**Cirbp Cold-inducible RNA-binding protein in Rattus norvegicus**

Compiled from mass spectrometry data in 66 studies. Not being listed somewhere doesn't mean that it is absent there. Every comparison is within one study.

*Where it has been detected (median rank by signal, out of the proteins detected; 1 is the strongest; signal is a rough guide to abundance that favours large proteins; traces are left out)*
testis — rank 280 of 3000 (4 studies, 180 to 410)
retina — rank 180 of 690 (1 study)
atrial cardiomyocytes — rank 610 of 4400 (1 study)
INS-1E cells — rank 1300 of 10000 (1 study)
ovary — rank 750 of 2400 (1 study)
cardiomyocytes — rank 990 of 4000 (3 studies, 980 to 2500)
cerebellum molecular layer — rank 1100 of 5100 (1 study)
cerebral cortex — rank 1200 of 3900 (1 study)
cortical neurons — rank 1200 of 3300 (2 studies, 720 to 1600)
lung — rank 1600 of 5100 (3 studies, 1300 to 2300)
skeletal muscle — rank 1300 of 3400 (1 study)
cerebellar white matter — rank 1600 of 4900 (1 study)
cultured neuronal cells — rank 1900 of 6300 (1 study)
spermatocytes — rank 1600 of 4300 (1 study)
Sertoli cells — rank 1700 of 4400 (1 study)
spermatids — rank 1600 of 4200 (1 study)
spleen — rank 1300 of 2600 (1 study)
visual cortex — rank 1100 of 1900 (1 study)
INS-1 cells — rank 1800 of 5000 (1 study)
bone marrow mesenchymal stromal cells — rank 2300 of 7300 (1 study)
PC12 cells — rank 1800 of 3700 (2 studies, 1600 to 2000)
kidney — rank 2100 of 5100 (5 studies, 1600 to 3600)
INS-1 832/13 cells — rank 1700 of 3200 (1 study)
spinal cord — rank 2300 of 5500 (2 studies, 1900 to 2700)
heart ventricle — rank 1400 of 2100 (1 study)
nucleus accumbens — rank 2400 of 5900 (2 studies, 2000 to 2900)
brain — rank 1800 of 3000 (6 studies, 1700 to 2000)
lateral septum — rank 2100 of 3800 (1 study)
left atrium — rank 2600 of 5600 (1 study)
hippocampus — rank 2400 of 4800 (5 studies, 2100 to 3200)
right ventricle — rank 2600 of 5300 (1 study)
R28 cells — rank 2300 of 4200 (1 study)
right atrium — rank 2700 of 5700 (1 study)
neurointermediate lobe of pituitary — rank 3100 of 7400 (2 studies, 3000 to 3300)
glomerulus — rank 2900 of 6200 (1 study)
heart — rank 2500 of 4400 (7 studies, 790 to 3500)
thymus — rank 2400 of 3800 (1 study)
medial amygdala — rank 2600 of 4500 (1 study)
neocortex — rank 2200 of 3300 (1 study)
submandibular gland — rank 2800 of 4700 (1 study)
left ventricle — rank 3200 of 5400 (1 study)
primitive heart tube — rank 3700 of 7100 (1 study)
NR8383 cells — rank 3600 of 6000 (1 study)
frontal cortex — rank 3600 of 5800 (2 studies, 3000 to 4100)
heart primordium — rank 5000 of 7200 (1 study)

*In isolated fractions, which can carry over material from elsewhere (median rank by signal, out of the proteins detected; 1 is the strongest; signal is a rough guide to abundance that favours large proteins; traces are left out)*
spermatids, manchette — rank 160 of 1700 (1 study)
INS-1E cells, nucleus — rank 480 of 9300 (1 study)
forebrain, nucleus — rank 220 of 850 (1 study)
INS-1E cells, membranes — rank 1100 of 9300 (1 study)
liver, microsomes — rank 1600 of 5400 (1 study)

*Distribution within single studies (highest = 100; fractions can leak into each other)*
testis 100, lung 12, spleen 11, brain 9, down to liver 2
testis 100, skeletal muscle 11, lung 9, kidney 6
testis 100, brain 20, kidney 16, liver 5
microvascular fragment spheroids 100, tumor cell spheroids 46, angiotumoroids 38
fractions of INS-1E cells: nucleus 100, membranes 24, whole 20, cytoplasm 4

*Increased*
membrane-enriched fraction of rat L6 myoblast cell line differentiated into myotubes; 3 days of differentiation vs undifferentiated myoblasts: 1.5x (n=3)
membrane-enriched fraction of rat L6 myoblast cell line differentiated into myotubes; 7-day myotubes vs undifferentiated myoblasts: 1.6x (n=3)
rat RCS chondrosarcoma cells; Torin1 vs untreated, wild type: 1.6x (n=4)

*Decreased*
angiotumoroids of primary rat breast tumor cells co-cultured with adipose-derived microvascular fragments in low-attachment culture vs spheroids of rat adipose-derived microvascular fragments grown in low-attachment culture; angiotumoroid (tumor cells plus microvascular fragments) vs microvascular fragment spheroid: 2.5x (n=4)
colonic epithelial cells isolated from male Wistar Munich rats; bile acid diet (1% w/w, 10 days) vs control diet: 1.3x (n=5)
hearts of young Sprague-Dawley rats, males and females pooled; doxorubicin vs saline: 1.7x (n=6)
ventricular heart tissue of 3-week-old rats; Rbm20 knockout vs wild type: 1.9x (n=8)
neonatal rat ventricular myocytes in culture; Tbx18 transduction vs GFP transduction: 1.7x (n=5)

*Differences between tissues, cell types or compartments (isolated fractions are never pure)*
Rattus norvegicus INS-1E cells; cytoplasm vs total lysate: 6.7x lower (n=3)
Rattus norvegicus INS-1E cells; nucleus vs total lysate: 4.8x higher (n=3)
Rattus norvegicus; leg muscle vs kidney: 1.8x higher (n=4)
Rattus norvegicus; testis vs liver, both fresh frozen: 33x higher (n=4)
Rattus norvegicus; testis vs kidney: 16x higher (n=4)
Rattus norvegicus; testis vs liver: 16x higher (n=3)

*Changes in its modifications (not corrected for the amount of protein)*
S146 phosphorylation (P60825): differentiated rat L6 myotubes; DNP vs untreated: 2.4x lower (n=4)
S146 phosphorylation (P60825): differentiated rat L6 myotubes; aripiprazole vs untreated: 2.2x lower (n=4)
S146 phosphorylation (P60825): differentiated rat L6 myotubes; thapsigargin vs untreated: 2.4x higher (n=4)
S146 phosphorylation (P60825): differentiated rat L6 myotubes; hyperosmotic stress vs untreated: 3.2x higher (n=3)
S150 phosphorylation (P60825): differentiated rat L6 myotubes; aripiprazole vs untreated: 4.4x lower (n=4)
S150 phosphorylation (P60825): differentiated rat L6 myotubes; AICAR and A-769662 vs untreated: 3.4x lower (n=3)
S150 phosphorylation (P60825): differentiated rat L6 myotubes; thapsigargin vs untreated: 4.1x higher (n=4)
S150 phosphorylation (P60825): differentiated rat L6 myotubes; TPA vs untreated: 2.7x higher (n=3)
S150 phosphorylation (P60825): differentiated rat L6 myotubes; hyperosmotic stress vs untreated: 6.6x higher (n=3)
S159 phosphorylation (P60825): differentiated rat L6 myotubes; hyperosmotic stress vs untreated: 13x higher (n=3)
S163 phosphorylation (P60825): differentiated rat L6 myotubes; aripiprazole vs untreated: 2.1x lower (n=4)
S163 phosphorylation (P60825): differentiated rat L6 myotubes; hyperosmotic stress vs untreated: 2.5x higher (n=3)